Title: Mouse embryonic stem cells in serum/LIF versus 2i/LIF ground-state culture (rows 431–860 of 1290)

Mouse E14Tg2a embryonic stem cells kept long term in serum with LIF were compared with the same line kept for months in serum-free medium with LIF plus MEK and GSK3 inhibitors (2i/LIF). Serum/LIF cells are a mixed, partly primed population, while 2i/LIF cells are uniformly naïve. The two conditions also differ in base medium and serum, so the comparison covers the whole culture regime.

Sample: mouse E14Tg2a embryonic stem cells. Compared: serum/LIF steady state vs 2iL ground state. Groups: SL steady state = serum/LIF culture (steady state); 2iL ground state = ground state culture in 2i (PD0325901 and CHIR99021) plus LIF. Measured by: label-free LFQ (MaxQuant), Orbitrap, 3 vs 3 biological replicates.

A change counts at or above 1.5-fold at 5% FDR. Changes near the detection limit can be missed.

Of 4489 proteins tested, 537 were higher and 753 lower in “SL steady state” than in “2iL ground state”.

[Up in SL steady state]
Symbol	Factor	Replicates agreeing
Eef1akmt1	2.3x	3/3
Actn4	2.3x	3/3
Piezo1	2.3x	3/3
Glipr2	2.3x	3/3
Hspa1b/Hspa1a	2.3x	3/3
Ttc27	2.3x	3/3
Rbpj	2.3x	3/3
Lpp	2.3x	3/3
Riok2	2.3x	3/3
Dpysl2	2.3x	3/3
Fbxl19	2.3x	3/3
Ubr1	2.3x	3/3
Cisd2	2.3x	3/3
Myl12a	2.3x	3/3
Wipi2	2.3x	3/3
Ubqln2	2.2x	3/3
Mettl13	2.2x	3/3
Reep6	2.2x	3/3
Hgh1	2.2x	3/3
Cemip2	2.2x	3/3
Tax1bp1	2.2x	3/3
Phc1	2.2x	3/3
Cryzl1	2.2x	3/3
Tjp1	2.2x	3/3
Ldb1	2.2x	3/3
Tmem131	2.2x	2/2
Vim	2.2x	3/3
Clns1a	2.2x	3/3
Cdc123	2.2x	3/3
Dusp9	2.2x	3/3
Pdk1	2.2x	3/3
Slx9	2.2x	3/3
Myh9	2.2x	3/3
Ctbp2	2.2x	3/3
Cmss1	2.1x	3/3
Plod1	2.1x	3/3
Serpinb6c	2.1x	3/3
Hnrnph2	2.1x	3/3
Podxl	2.1x	3/3
Cks1b	2.1x	3/3
Pfkl	2.1x	3/3
Tnks1bp1	2.1x	3/3
Mkln1	2.1x	3/3
Tns3	2.1x	3/3
Eif4ebp2	2.1x	3/3
Uchl1	2.1x	3/3
Decr1	2.1x	3/3
L1td1	2.1x	3/3
Ppp1r1a	2.1x	2/2
Arid3b	2.1x	3/3
Klhl13	2.1x	3/3
Trmt1l	2.1x	3/3
Utrn	2.1x	3/3
Ltv1	2.1x	3/3
Gnas	2.1x	3/3
Irgm1	2.1x	3/3
Gsk3a	2.1x	3/3
Hexim1	2x	3/3
Nmd3	2x	3/3
Rida	2x	3/3
Luzp1	2x	3/3
Psph	2x	3/3
Hmgn5	2x	3/3
Cdc20	2x	3/3
Atxn10	2x	3/3
Ecd	2x	3/3
Metap2	2x	3/3
Abcg2	2x	3/3
Aasdhppt	2x	3/3
Jmjd6	2x	3/3
Pttg1ip	2x	2/2
Mindy3	2x	2/2
Ldha	2x	3/3
Calcoco1	2x	3/3
Eif6	2x	3/3
Rcn2	2x	3/3
Znhit6	2x	3/3
Ddx21	2x	3/3
Wdr55	2x	3/3
Vcl	2x	3/3
Nedd4	2x	3/3
Zdbf2	2x	3/3
Lyar	1.9x	3/3
Hmmr	1.9x	3/3
1810009A15Rik	1.9x	3/3
Pop1	1.9x	3/3
Iqgap2	1.9x	3/3
Zfp57	1.9x	3/3
Phgdh	1.9x	3/3
Myo1c	1.9x	3/3
Sec14l1	1.9x	3/3
Elp6	1.9x	3/3
Dusp3	1.9x	3/3
Flot2	1.9x	3/3
Kifbp	1.9x	3/3
Sdf4	1.9x	3/3
Smarcal1	1.9x	3/3
Slc4a7	1.9x	3/3
Zmynd8	1.9x	3/3
Fkbp1a	1.9x	3/3
Dohh	1.9x	3/3
Ldlr	1.9x	3/3
Ftsj1	1.9x	3/3
Klhdc2	1.9x	3/3
Tpt1	1.9x	3/3
Ankzf1	1.9x	3/3
Trim27	1.8x	3/3
Nle1	1.8x	3/3
Plin2	1.8x	3/3
Map1a	1.8x	3/3
Tipin	1.8x	3/3
Gfm2	1.8x	3/3
Tpm4	1.8x	3/3
Zfp976	1.8x	3/3
Ddx55	1.8x	3/3
Atl2	1.8x	3/3
Dpp9	1.8x	3/3
Denr	1.8x	3/3
Ephx2	1.8x	3/3
H1-0	1.8x	3/3
Sec63	1.8x	3/3
Cetn2	1.8x	2/2
Ctsz	1.8x	3/3
Rab23	1.8x	3/3
Nxn	1.8x	2/2
Tfe3/Mitf	1.8x	3/3
Morf4l2	1.8x	3/3
Prrc2a	1.8x	3/3
Kif20b	1.8x	3/3
Rnf25	1.8x	3/3
Enah	1.8x	3/3
Nup43	1.8x	3/3
Erf	1.8x	3/3
Eef2	1.8x	3/3
Clasp1	1.8x	3/3
Arpc5l	1.8x	3/3
Lars1	1.8x	3/3
Znf281	1.8x	3/3
Fbxl18	1.8x	3/3
Rrp12	1.8x	3/3
Ube2v1	1.7x	3/3
Ogfr	1.7x	3/3
Slc29a1	1.7x	3/3
Tdp1	1.7x	3/3
Parp2	1.7x	3/3
Espl1	1.7x	3/3
Ppp2r2d	1.7x	3/3
Aamp	1.7x	3/3
Fbxw8	1.7x	3/3
Ube2s	1.7x	3/3
Vwa5a	1.7x	3/3
Top1	1.7x	3/3
Map1b	1.7x	3/3
Grb7	1.7x	3/3
Usp1	1.7x	3/3
Ecsit	1.7x	3/3
Usp47	1.7x	3/3
Cds2	1.7x	3/3
Rwdd1	1.7x	3/3
Ankrd49	1.7x	2/2
Pelo	1.7x	3/3
Rtn3	1.7x	3/3
Ppa1	1.7x	3/3
Gtf2h4	1.7x	3/3
Myg1	1.7x	3/3
Capza1	1.7x	3/3
Sall4	1.7x	3/3
Nit1	1.7x	3/3
Smad4	1.7x	3/3
Reep5	1.7x	3/3
Ptk7	1.7x	3/3
Riok1	1.7x	3/3
Fxr2	1.7x	3/3
Obscn	1.7x	2/2
Eef1b	1.7x	3/3
2700097O09Rik	1.7x	3/3
Aen	1.7x	3/3
Bud23	1.7x	3/3
Pgk1	1.7x	3/3
Nif3l1	1.7x	3/3
Dpcd	1.7x	3/3
Actr1a	1.7x	3/3
Polrmt	1.7x	3/3
Zscan10	1.7x	3/3
Slc7a6	1.7x	3/3
Dnajc21	1.7x	3/3
Znf462	1.7x	3/3
Eif2a	1.7x	3/3
Stmn1	1.7x	3/3
Mark3/Mark1	1.7x	3/3
Rpl22l1	1.7x	3/3
Tpx2	1.7x	3/3
Galk1	1.7x	3/3
Dnajc24	1.7x	3/3
Ppil3	1.7x	3/3
Jarid2	1.7x	3/3
Eif3j2/Eif3j1	1.7x	3/3
Naca	1.7x	3/3
Utp11	1.7x	3/3
Tmx1	1.7x	3/3
Med14	1.7x	3/3
Hnrnph1	1.7x	3/3
Itgb1	1.7x	3/3
Nup50	1.6x	3/3
Hars1	1.6x	3/3
Imp4	1.6x	3/3
Hmces	1.6x	3/3
Aurka	1.6x	3/3
G3bp2	1.6x	3/3
Etf1	1.6x	3/3
Ajuba	1.6x	3/3
Sars1	1.6x	3/3
Clptm1	1.6x	3/3
Bub1b	1.6x	3/3
E2f4	1.6x	3/3

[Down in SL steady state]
Symbol	Factor	Replicates agreeing
Gna13	2.9x	3/3
Tmem256	2.9x	3/3
Endog	2.9x	3/3
Hsd17b8	2.9x	3/3
Ercc4	2.9x	2/2
Ctsa	2.9x	3/3
Ass1	2.9x	3/3
Add1	2.8x	3/3
Vamp8	2.8x	3/3
Cenpv	2.8x	3/3
Mpc2	2.8x	2/2
Mboat7	2.8x	2/2
Acyp1	2.8x	3/3
Ralb	2.8x	3/3
Epn2	2.8x	3/3
Uap1l1	2.8x	3/3
Jade3	2.8x	2/2
Pgm2	2.8x	3/3
Coro7	2.8x	3/3
H2afy2	2.8x	3/3
Hexb	2.8x	3/3
Nr2c2ap	2.8x	3/3
Phyh	2.8x	2/2
Nup210	2.7x	3/3
Ckmt1	2.7x	3/3
Hs1bp3	2.7x	3/3
Bard1	2.7x	2/2
Elf2	2.7x	3/3
Mob1b/Mob1a	2.7x	3/3
Kmt2b	2.7x	2/2
Hexa	2.7x	3/3
Tigar	2.7x	3/3
Ckb	2.7x	3/3
Slc25a13	2.7x	3/3
Lpcat3	2.7x	3/3
Blvrb	2.7x	3/3
Calu	2.7x	3/3
Idh2	2.6x	3/3
Pcyox1	2.6x	3/3
Deptor	2.6x	3/3
Abhd10	2.6x	3/3
Kat6b	2.6x	3/3
Cep55	2.6x	3/3
Lnpep	2.6x	3/3
Ibtk	2.6x	3/3
Cycs	2.6x	3/3
Gstm3	2.6x	2/2
Bcat1	2.5x	3/3
Pipox	2.5x	3/3
Aebp2	2.5x	3/3
Lamp2	2.5x	3/3
Cox17	2.5x	2/2
Scd2	2.5x	3/3
Ctsb	2.5x	3/3
Flcn	2.5x	3/3
Myo9b	2.5x	3/3
Arfgap3	2.5x	3/3
Pgpep1	2.5x	2/2
Nt5c3a	2.5x	3/3
Pycr1	2.5x	3/3
Fdft1	2.5x	3/3
Septin8	2.5x	2/2
Klhl22	2.5x	3/3
Tpd52l1	2.5x	3/3
Isoc2a	2.5x	3/3
Efhd2	2.5x	3/3
Slc25a15	2.4x	3/3
Akap1	2.4x	3/3
Mien1	2.4x	3/3
Gfer	2.4x	3/3
Tdh	2.4x	3/3
Amt	2.4x	3/3
Rex2	2.4x	3/3
Mt2	2.4x	3/3
Npepl1	2.4x	3/3
Slc25a1	2.4x	3/3
Llgl2	2.4x	3/3
Wdr91	2.4x	2/2
Tamm41	2.4x	3/3
Upp1	2.4x	3/3
Fkbp15	2.4x	3/3
Acads	2.4x	3/3
Pfn2	2.4x	2/2
Arl8a	2.4x	3/3
Stxbp2	2.3x	3/3
Hdhd5	2.3x	3/3
Eps8l2	2.3x	3/3
Rpp25	2.3x	3/3
Fads1	2.3x	3/3
Uqcrh	2.3x	3/3
Znf516	2.3x	2/2
Gpn3	2.3x	3/3
Mpdu1	2.3x	3/3
Slc2a3	2.3x	3/3
Impdh1	2.3x	3/3
Niban1	2.3x	3/3
Pdpk1	2.3x	3/3
Srcap	2.3x	3/3
Slc35f2	2.3x	3/3
Dhtkd1	2.3x	3/3
Gltp	2.3x	3/3
Gcat	2.3x	3/3
Vma12	2.3x	3/3
Sdhc	2.3x	3/3
Myo1e	2.3x	3/3
Ptms	2.3x	3/3
Gpx4	2.3x	3/3
Pdxk	2.3x	3/3
Qprt	2.3x	3/3
Nadk2	2.3x	3/3
Rnf181	2.2x	3/3
Wwp2	2.2x	3/3
Pick1	2.2x	2/2
Nipsnap3b	2.2x	3/3
Paox	2.2x	3/3
Eml2	2.2x	3/3
Usp37	2.2x	2/2
Reep4	2.2x	2/2
Cul4a	2.2x	3/3
Ugdh	2.2x	3/3
Suclg2	2.2x	3/3
Ivd	2.2x	3/3
Ndufa12	2.2x	3/3
Fabp3	2.2x	3/3
Hmgn2	2.2x	3/3
Arih2	2.2x	3/3
Dhodh	2.2x	3/3
Ogdhl	2.2x	3/3
Vac14	2.2x	3/3
Pla2g15	2.2x	3/3
Fth1	2.2x	3/3
Rad23a	2.1x	3/3
Pcyt2	2.1x	3/3
Etnk1	2.1x	3/3
Maged1	2.1x	3/3
Tecr	2.1x	3/3
Kdm3b	2.1x	3/3
Cggbp1	2.1x	3/3
Smim26	2.1x	2/2
Rcn1	2.1x	3/3
Sdhb	2.1x	3/3
Acaa2	2.1x	3/3
Coa3	2.1x	3/3
Ist1	2.1x	3/3
Echs1	2.1x	3/3
Cyb5r1	2.1x	3/3
Mtmr12	2.1x	3/3
Nudt19	2.1x	3/3
Agfg2	2.1x	2/2
Nhsl3	2.1x	2/2
Kdm2b	2.1x	3/3
Pals2	2.1x	3/3
Zfx	2.1x	3/3
Dhx32	2.1x	2/2
Ptpn6	2.1x	3/3
Suz12	2.1x	3/3
Dera	2.1x	3/3
Pwwp3a	2.1x	3/3
Hacd2	2.1x	3/3
Pip4k2c	2.1x	3/3
BC005624	2.1x	3/3
Dnpep	2.1x	3/3
Tfap2c	2.1x	2/2
Map2k3	2.1x	3/3
Mlec	2x	3/3
Chchd10	2x	3/3
Naxe	2x	3/3
Atpaf1	2x	3/3
Hmgcl	2x	2/2
Bphl	2x	3/3
Camsap3	2x	3/3
Nceh1	2x	3/3
Morc1	2x	3/3
Atox1	2x	3/3
Bcl10	2x	3/3
Wwc2	2x	3/3
Mix23	2x	3/3
Plin3	2x	3/3
Ncor2	2x	2/2
Nudt16l1	2x	3/3
Elavl2/Elavl4	2x	3/3
Coasy	2x	3/3
Brca1	2x	3/3
Nfatc2ip	2x	3/3
Prkar2a	2x	3/3
Cyb5b	2x	3/3
Stk38	2x	3/3
Mvd	2x	3/3
Dock5	2x	3/3
Cyc1	2x	3/3
Mtmr7	2x	3/3
Mtf2	2x	3/3
Dmtn	2x	2/2
Spice1	2x	3/3
Hadh	2x	3/3
Rab8a	1.9x	3/3
Wdtc1	1.9x	3/3
Uqcr10	1.9x	3/3
Afg3l1	1.9x	3/3
Tsen54	1.9x	3/3
Nipsnap1	1.9x	3/3
Pdia4	1.9x	3/3
Itpr3	1.9x	3/3
Tmx2	1.9x	3/3
Get3	1.9x	3/3
Rad51ap1	1.9x	3/3
Plekha7	1.9x	3/3
Ndufs4	1.9x	3/3
Gca	1.9x	3/3
Uqcc2	1.9x	2/2
Lrr1	1.9x	2/2
Slc6a6	1.9x	3/3
Cmc2	1.9x	3/3
Acly	1.9x	3/3
Trmt61a	1.9x	3/3